# BT_3971 (Glutathione peroxidase) in Bacteroides thetaiotaomicron

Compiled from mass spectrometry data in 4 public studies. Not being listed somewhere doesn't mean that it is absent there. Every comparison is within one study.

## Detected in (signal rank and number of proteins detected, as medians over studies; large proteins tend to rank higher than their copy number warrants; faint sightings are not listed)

  cultured cells (Bacteroides thetaiotaomicron with Agathobacter rectalis) | no. 650 of 2000 (1 study)
  cultured cells | no. 740 of 2000 (3 studies, 520 to 800)

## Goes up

  egg-white protein vs glucose as sole carbon source — Bacteroides thetaiotaomicron VPI-5482 cultures in minimal medium — 2.7x (n=3)
  mucin vs glucose as sole carbon source — Bacteroides thetaiotaomicron VPI-5482 cultures in minimal medium — 2.1x (n=3)
  soy protein vs glucose as sole carbon source — Bacteroides thetaiotaomicron VPI-5482 cultures in minimal medium — 2.1x (n=3)
  egg-white protein vs yeast protein as sole carbon source — Bacteroides thetaiotaomicron VPI-5482 cultures in minimal medium — 2.7x (n=4)
  glucose-6-phosphate dehydrogenase (BT1221) deletion vs wild type — outer membrane vesicles from cultures of Bacteroides thetaiotaomicron VPI-5482 — 4.5x (n=5)
  BT1221 (G6PDH) deletion vs wild type — whole cells of Bacteroides thetaiotaomicron VPI-5482 — 3.8x (n=6)
  rokA (glucokinase) deletion vs wild type — whole cells of Bacteroides thetaiotaomicron VPI-5482 — 4.1x (n=5)
  rokA deletion in ppGpp0 background vs ppGpp0 alone — whole cells of Bacteroides thetaiotaomicron VPI-5482 — 1.7x (n=6)

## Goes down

  ppGpp0 in rokA deletion vs rokA deletion alone — whole cells of Bacteroides thetaiotaomicron VPI-5482 — 1.8x (n=5)